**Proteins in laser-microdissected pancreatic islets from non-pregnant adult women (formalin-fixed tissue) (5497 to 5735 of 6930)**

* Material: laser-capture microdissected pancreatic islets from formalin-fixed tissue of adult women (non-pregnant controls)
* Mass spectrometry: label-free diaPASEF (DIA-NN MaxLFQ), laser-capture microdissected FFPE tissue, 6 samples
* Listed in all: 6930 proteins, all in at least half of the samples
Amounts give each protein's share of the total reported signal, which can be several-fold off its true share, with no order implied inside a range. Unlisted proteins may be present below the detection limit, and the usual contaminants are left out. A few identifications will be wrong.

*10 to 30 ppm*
{"gene": "AAGAB", "name": "Alpha- and gamma-adaptin-binding protein p34"}
{"gene": "ABCA5", "name": "Cholesterol transporter ABCA5"}
{"gene": "ABCC1", "name": "Multidrug resistance-associated protein 1"}
{"gene": "ACBD6", "name": "Acyl-CoA-binding domain-containing protein 6"}
{"gene": "ACTR8", "name": "Actin-related protein 8"}
{"gene": "AGPAT4", "name": "1-acyl-sn-glycerol-3-phosphate acyltransferase delta"}
{"gene": "ALDH1L1", "name": "Cytosolic 10-formyltetrahydrofolate dehydrogenase"}
{"gene": "APBB1IP", "name": "Amyloid beta A4 precursor protein-binding family B member 1-interacting protein"}
{"gene": "APLP2", "name": "Amyloid beta precursor like protein 2"}
{"gene": "APOA2", "name": "Apolipoprotein A-II"}
{"gene": "APTX", "name": "Aprataxin"}
{"gene": "ARHGEF40", "name": "Rho guanine nucleotide exchange factor 40"}
{"gene": "ARL6", "name": "ADP-ribosylation factor-like protein 6"}
{"gene": "ATAT1", "name": "Alpha-tubulin N-acetyltransferase 1"}
{"gene": "ATG13", "name": "Autophagy-related protein 13"}
{"gene": "ATG2A", "name": "Autophagy-related protein 2 homolog A"}
{"gene": "ATL2", "name": "Atlastin-2"}
{"gene": "ATP8B1", "name": "Phospholipid-transporting ATPase IC"}
{"gene": "ATXN3", "name": "Ataxin-3"}
{"gene": "B3GLCT", "name": "Beta-1,3-glucosyltransferase"}
{"gene": "BBS4", "name": "BBSome complex member BBS4"}
{"gene": "BBS7", "name": "BBSome complex member BBS7"}
{"gene": "BBS9", "name": "Protein PTHB1"}
{"gene": "BRD8", "name": "Bromodomain-containing protein 8"}
{"gene": "BTN3A3", "name": "Butyrophilin subfamily 3 member A3"}
{"gene": "C2CD2L", "name": "Phospholipid transfer protein C2CD2L"}
{"gene": "C6", "name": "Complement component C6"}
{"gene": "CADPS2", "name": "Calcium-dependent secretion activator 2"}
{"gene": "CASTOR2", "name": "Cytosolic arginine sensor for mTORC1 subunit 2"}
{"gene": "CCDC91", "name": "Coiled-coil domain-containing protein 91"}
{"gene": "CCDC92", "name": "Coiled-coil domain-containing protein 92"}
{"gene": "CEBPZ", "name": "CCAAT/enhancer-binding protein zeta"}
{"gene": "CELF4", "name": "CUGBP Elav-like family member 4"}
{"gene": "CEMIP2", "name": "Cell surface hyaluronidase CEMIP2"}
{"gene": "CENPB", "name": "Major centromere autoantigen B"}
{"gene": "CEP57", "name": "Centrosomal protein of 57 kDa"}
{"gene": "CFAP298", "name": "Cilia- and flagella-associated protein 298"}
{"gene": "CHAMP1", "name": "Chromosome alignment-maintaining phosphoprotein 1"}
{"gene": "CNN1", "name": "Calponin-1"}
{"gene": "COX16", "name": "Cytochrome c oxidase assembly protein COX16 homolog, mitochondrial"}
{"gene": "CPEB2", "name": "Cytoplasmic polyadenylation element-binding protein 2"}
{"gene": "CPEB4", "name": "Cytoplasmic polyadenylation element-binding protein 4"}
{"gene": "CPM", "name": "Carboxypeptidase M"}
{"gene": "CRBN", "name": "Protein cereblon"}
{"gene": "CTDSPL2", "name": "CTD small phosphatase-like protein 2"}
{"gene": "CTU2", "name": "Cytoplasmic tRNA 2-thiolation protein 2"}
{"gene": "CUSTOS", "name": "Protein CUSTOS"}
{"gene": "CYBA", "name": "Cytochrome b-245 light chain"}
{"gene": "DCDC2", "name": "Doublecortin domain-containing protein 2"}
{"gene": "DCX", "name": "Neuronal migration protein doublecortin"}
{"gene": "DDX28", "name": "Probable ATP-dependent RNA helicase DDX28"}
{"gene": "DDX52", "name": "Probable ATP-dependent RNA helicase DDX52"}
{"gene": "DDX60", "name": "Probable ATP-dependent RNA helicase DDX60"}
{"gene": "DHX37", "name": "Probable ATP-dependent RNA helicase DHX37"}
{"gene": "DHX40", "name": "Probable ATP-dependent RNA helicase DHX40"}
{"gene": "DNAJA4", "name": "DnaJ homolog subfamily A member 4"}
{"gene": "DOCK3", "name": "Dedicator of cytokinesis protein 3"}
{"gene": "DOLPP1", "name": "Dolichyldiphosphatase 1"}
{"gene": "DTX3", "name": "Probable E3 ubiquitin-protein ligase DTX3"}
{"gene": "DYNC2I2", "name": "Cytoplasmic dynein 2 intermediate chain 2"}
{"gene": "ECM1", "name": "Extracellular matrix protein 1"}
{"gene": "EEPD1", "name": "Endonuclease/exonuclease/phosphatase family domain-containing protein 1"}
{"gene": "EGFL7", "name": "Epidermal growth factor-like protein 7"}
{"gene": "EGFR", "name": "Epidermal growth factor receptor"}
{"gene": "EIF4ENIF1", "name": "Eukaryotic translation initiation factor 4E transporter"}
{"gene": "EMSY", "name": "BRCA2-interacting transcriptional repressor EMSY"}
{"gene": "ENTPD2", "name": "Ectonucleoside triphosphate diphosphohydrolase 2"}
{"gene": "EPG5", "name": "Ectopic P granules protein 5 homolog"}
{"gene": "ERAP2", "name": "Endoplasmic reticulum aminopeptidase 2"}
{"gene": "ESAM", "name": "Endothelial cell-selective adhesion molecule"}
{"gene": "ESRP2", "name": "Epithelial splicing regulatory protein 2"}
{"gene": "EXOSC7", "name": "Exosome complex component RRP42"}
{"gene": "FAM20A", "name": "Pseudokinase FAM20A"}
{"gene": "FAM234A", "name": "Protein FAM234A"}
{"gene": "FAM83F", "name": "Protein FAM83F"}
{"gene": "FBXL17", "name": "F-box/LRR-repeat protein 17"}
{"gene": "FCHO2", "name": "F-BAR domain only protein 2"}
{"gene": "FERRY3", "name": "Ferry endosomal RAB5 effector complex subunit 3"}
{"gene": "FHIP1B", "name": "FHF complex subunit HOOK-interacting protein 1B"}
{"gene": "FHOD1", "name": "FH1/FH2 domain-containing protein 1"}
{"gene": "FKBP1B", "name": "Peptidyl-prolyl cis-trans isomerase FKBP1B"}
{"gene": "FRG1", "name": "Protein FRG1"}
{"gene": "FSTL5", "name": "Follistatin-related protein 5"}
{"gene": "GAL3ST1", "name": "Galactosylceramide sulfotransferase"}
{"gene": "GALNT10", "name": "Polypeptide N-acetylgalactosaminyltransferase 10"}
{"gene": "GBA2", "name": "Non-lysosomal glucosylceramidase"}
{"gene": "GCHFR", "name": "GTP cyclohydrolase 1 feedback regulatory protein"}
{"gene": "GFOD1", "name": "Glucose-fructose oxidoreductase domain-containing protein 1"}
{"gene": "GNPAT", "name": "Dihydroxyacetone phosphate acyltransferase"}
{"gene": "GPAT4", "name": "Glycerol-3-phosphate acyltransferase 4"}
{"gene": "GPATCH8", "name": "G patch domain-containing protein 8"}
{"gene": "GPRC5C", "name": "G-protein coupled receptor family C group 5 member C"}
{"gene": "GRK3", "name": "G protein-coupled receptor kinase 3"}
{"gene": "GTPBP3", "name": "5-taurinomethyluridine-[tRNA] synthase subunit GTPB3, mitochondrial"}
{"gene": "HECA", "name": "Headcase protein homolog"}
{"gene": "HLA-DRA", "name": "HLA class II histocompatibility antigen, DR alpha chain"}
{"gene": "HSPA12A", "name": "Heat shock 70 kDa protein 12A"}
{"gene": "HYPK", "name": "Huntingtin-interacting protein K"}
{"gene": "IDS", "name": "Iduronate 2-sulfatase"}
{"gene": "IFRD2", "name": "Interferon-related developmental regulator 2"}
{"gene": "ITGB2", "name": "Integrin beta-2"}
{"gene": "KANK4", "name": "KN motif and ankyrin repeat domain-containing protein 4"}
{"gene": "KAT8", "name": "Histone acetyltransferase KAT8"}
{"gene": "KBTBD4", "name": "Kelch repeat and BTB domain-containing protein 4"}
{"gene": "KHNYN", "name": "Protein KHNYN"}
{"gene": "KIAA1671", "name": "Uncharacterized protein KIAA1671"}
{"gene": "KPNA2", "name": "Importin subunit alpha-1"}
{"gene": "KRIT1", "name": "Krev interaction trapped protein 1"}
{"gene": "KTI12", "name": "Protein KTI12 homolog"}
{"gene": "LRCH2", "name": "Leucine-rich repeat and calponin homology domain-containing protein 2"}
{"gene": "LRRC14", "name": "Leucine-rich repeat-containing protein 14"}
{"gene": "LYST", "name": "Lysosomal-trafficking regulator"}
{"gene": "M6PR", "name": "Cation-dependent mannose-6-phosphate receptor"}
{"gene": "MAGED1", "name": "Melanoma-associated antigen D1"}
{"gene": "MAGEL2", "name": "MAGE-like protein 2"}
{"gene": "MAGI2", "name": "Membrane-associated guanylate kinase, WW and PDZ domain-containing protein 2"}
{"gene": "MAK16", "name": "Protein MAK16 homolog"}
{"gene": "MAP4K2", "name": "Mitogen-activated protein kinase kinase kinase kinase 2"}
{"gene": "MAP6", "name": "Microtubule-associated protein 6"}
{"gene": "MARCKSL1", "name": "MARCKS-related protein"}
{"gene": "MAX", "name": "Protein max"}
{"gene": "MBTPS1", "name": "Membrane-bound transcription factor site-1 protease"}
{"gene": "MCAT", "name": "Malonyl-CoA-acyl carrier protein transacylase, mitochondrial"}
{"gene": "MCC", "name": "Colorectal mutant cancer protein"}
{"gene": "MED30", "name": "Mediator of RNA polymerase II transcription subunit 30"}
{"gene": "MGAT5", "name": "Alpha-1,6-mannosylglycoprotein 6-beta-N-acetylglucosaminyltransferase A"}
{"gene": "MKLN1", "name": "Muskelin"}
{"gene": "MNX1", "name": "Motor neuron and pancreas homeobox protein 1"}
{"gene": "MORC2", "name": "ATPase MORC2"}
{"gene": "MPHOSPH8", "name": "M-phase phosphoprotein 8"}
{"gene": "MPPE1", "name": "Metallophosphoesterase 1"}
{"gene": "MRPL55", "name": "Large ribosomal subunit protein mL55"}
{"gene": "MTFMT", "name": "Methionyl-tRNA formyltransferase, mitochondrial"}
{"gene": "MTHFR", "name": "Methylenetetrahydrofolate reductase (NADPH)"}
{"gene": "MTMR1", "name": "Phosphatidylinositol-3-phosphate phosphatase MTMR1"}
{"gene": "MYORG", "name": "Myogenesis-regulating glycosidase"}
{"gene": "NACAD", "name": "NAC-alpha domain-containing protein 1"}
{"gene": "NFIA", "name": "Nuclear factor 1 A-type"}
{"gene": "NHSL3", "name": "NHS-like protein 3"}
{"gene": "NPRL3", "name": "GATOR1 complex protein NPRL3"}
{"gene": "NT5DC1", "name": "5'-nucleotidase domain-containing protein 1"}
{"gene": "OBSL1", "name": "Obscurin-like protein 1"}
{"gene": "OMA1", "name": "Metalloendopeptidase OMA1, mitochondrial"}
{"gene": "OSBPL1A", "name": "Oxysterol-binding protein-related protein 1"}
{"gene": "OXSM", "name": "3-oxoacyl-[acyl-carrier-protein] synthase, mitochondrial"}
{"gene": "P2RX4", "name": "P2X purinoceptor 4"}
{"gene": "PALS1", "name": "Protein PALS1"}
{"gene": "PCDHA6/PCDHA8", "name": "Protocadherin alpha-6"}
{"gene": "PCF11", "name": "Pre-mRNA cleavage complex 2 protein Pcf11"}
{"gene": "PDCL3", "name": "Phosducin-like protein 3"}
{"gene": "PEX6", "name": "Peroxisomal ATPase PEX6"}
{"gene": "PGM2L1", "name": "Glucose 1,6-bisphosphate synthase"}
{"gene": "PHACTR4", "name": "Phosphatase and actin regulator 4"}
{"gene": "PIP4K2A", "name": "Phosphatidylinositol 5-phosphate 4-kinase type-2 alpha"}
{"gene": "PIP4K2B", "name": "Phosphatidylinositol 5-phosphate 4-kinase type-2 beta"}
{"gene": "PLCB3", "name": "1-phosphatidylinositol 4,5-bisphosphate phosphodiesterase beta-3"}
{"gene": "PLEKHA7", "name": "Pleckstrin homology domain-containing family A member 7"}
{"gene": "PLEKHO2", "name": "Pleckstrin homology domain-containing family O member 2"}
{"gene": "PLOD2", "name": "Procollagen-lysine,2-oxoglutarate 5-dioxygenase 2"}
{"gene": "PLTP", "name": "Phospholipid transfer protein"}
{"gene": "PLXDC2", "name": "Plexin domain-containing protein 2"}
{"gene": "POLR1B", "name": "DNA-directed RNA polymerase I subunit RPA2"}
{"gene": "POP4", "name": "Ribonuclease P protein subunit p29"}
{"gene": "PPCDC", "name": "Phosphopantothenoylcysteine decarboxylase"}
{"gene": "PPFIBP2", "name": "Liprin-beta-2"}
{"gene": "PPP1R18", "name": "Phostensin"}
{"gene": "PPP2R1B", "name": "Serine/threonine-protein phosphatase 2A 65 kDa regulatory subunit A beta isoform"}
{"gene": "PRR36", "name": "Proline-rich protein 36"}
{"gene": "PTPRG", "name": "Receptor-type tyrosine-protein phosphatase gamma"}
{"gene": "PUS3", "name": "tRNA pseudouridine(38/39) synthase"}
{"gene": "PYGM", "name": "Glycogen phosphorylase, muscle form"}
{"gene": "QRSL1", "name": "Glutamyl-tRNA(Gln) amidotransferase subunit A, mitochondrial"}
{"gene": "RAPGEF4", "name": "Rap guanine nucleotide exchange factor 4"}
{"gene": "RAVER2", "name": "Ribonucleoprotein PTB-binding 2"}
{"gene": "RBM7", "name": "RNA-binding protein 7"}
{"gene": "RBMX2", "name": "RNA-binding motif protein, X-linked 2"}
{"gene": "RBPJ", "name": "Recombining binding protein suppressor of hairless"}
{"gene": "RBSN", "name": "Rabenosyn-5"}
{"gene": "RFC1", "name": "Replication factor C subunit 1"}
{"gene": "RGS7", "name": "Regulator of G-protein signaling 7"}
{"gene": "RIC8B", "name": "Chaperone Ric-8B"}
{"gene": "RNASEH2A", "name": "Ribonuclease H2 subunit A"}
{"gene": "RNF170", "name": "E3 ubiquitin-protein ligase RNF170"}
{"gene": "RPP38", "name": "Ribonuclease P protein subunit p38"}
{"gene": "RPS6KB1", "name": "Ribosomal protein S6 kinase beta-1"}
{"gene": "RTN4IP1", "name": "NAD(P)H oxidoreductase RTN4IP1, mitochondrial"}
{"gene": "RXRA", "name": "Retinoic acid receptor RXR-alpha"}
{"gene": "SAMD1", "name": "Sterile alpha motif domain-containing protein 1"}
{"gene": "SCAP", "name": "Sterol regulatory element-binding protein cleavage-activating protein"}
{"gene": "SDE2", "name": "Splicing regulator SDE2"}
{"gene": "SH3TC1", "name": "SH3 domain and tetratricopeptide repeat-containing protein 1"}
{"gene": "SHARPIN", "name": "Sharpin"}
{"gene": "SHROOM1", "name": "Protein Shroom1"}
{"gene": "SIPA1L1", "name": "Signal-induced proliferation-associated 1-like protein 1"}
{"gene": "SLC43A1", "name": "Large neutral amino acids transporter small subunit 3"}
{"gene": "SLC8A1", "name": "Sodium/calcium exchanger 1"}
{"gene": "SLC9A1", "name": "Sodium/hydrogen exchanger 1"}
{"gene": "SMG6", "name": "Telomerase-binding protein EST1A"}
{"gene": "SMG8", "name": "Nonsense-mediated mRNA decay factor SMG8"}
{"gene": "SMG9", "name": "Nonsense-mediated mRNA decay factor SMG9"}
{"gene": "SNIP1", "name": "Smad nuclear-interacting protein 1"}
{"gene": "SNX33", "name": "Sorting nexin-33"}
{"gene": "SOS1", "name": "Son of sevenless homolog 1"}
{"gene": "SPON2", "name": "Spondin-2"}
{"gene": "STK10", "name": "Serine/threonine-protein kinase 10"}
{"gene": "SYBU", "name": "Syntabulin"}
{"gene": "SZT2", "name": "KICSTOR complex protein SZT2"}
{"gene": "TAF6L", "name": "TAF6-like RNA polymerase II p300/CBP-associated factor-associated factor 65 kDa subunit 6L"}
{"gene": "TBC1D30", "name": "TBC1 domain family member 30"}
{"gene": "TBC1D9", "name": "TBC1 domain family member 9"}
{"gene": "TBL1X", "name": "F-box-like/WD repeat-containing protein TBL1X"}
{"gene": "TDRP", "name": "Testis development-related protein"}
{"gene": "TENM4", "name": "Teneurin-4"}
{"gene": "TEX2", "name": "Testis-expressed protein 2"}
{"gene": "TJAP1", "name": "Tight junction-associated protein 1"}
{"gene": "TJP3", "name": "Tight junction protein ZO-3"}
{"gene": "TMEM238", "name": "Transmembrane protein 238"}
{"gene": "TMEM259", "name": "Membralin"}
{"gene": "TMEM63A", "name": "Mechanosensitive cation channel TMEM63A"}
{"gene": "TRIM14", "name": "Tripartite motif-containing protein 14"}
{"gene": "TRIM26", "name": "Tripartite motif-containing protein 26"}
{"gene": "TRIO", "name": "Triple functional domain protein"}
{"gene": "TRPM3", "name": "Transient receptor potential cation channel subfamily M member 3"}
{"gene": "TSC1", "name": "Hamartin"}
{"gene": "TSPAN13", "name": "Tetraspanin-13"}
{"gene": "TTC27", "name": "Tetratricopeptide repeat protein 27"}
{"gene": "UBAP2", "name": "Ubiquitin-associated protein 2"}
{"gene": "UBE2B", "name": "Ubiquitin-conjugating enzyme E2 B"}
{"gene": "UBR7", "name": "Putative E3 ubiquitin-protein ligase UBR7"}
{"gene": "VPS37B", "name": "Vacuolar protein sorting-associated protein 37B"}
{"gene": "VPS41", "name": "Vacuolar protein sorting-associated protein 41 homolog"}
{"gene": "VRK1", "name": "Serine/threonine-protein kinase VRK1"}
{"gene": "XYLB", "name": "Xylulose kinase"}
{"gene": "YEATS2", "name": "YEATS domain-containing protein 2"}
{"gene": "YJU2", "name": "Splicing factor YJU2"}
{"gene": "ZBTB8OS", "name": "Protein archease"}
{"gene": "ZGPAT", "name": "Zinc finger CCCH-type with G patch domain-containing protein"}
{"gene": "ZMYND11", "name": "Zinc finger MYND domain-containing protein 11"}
{"gene": "ZNF618", "name": "Zinc finger protein 618"}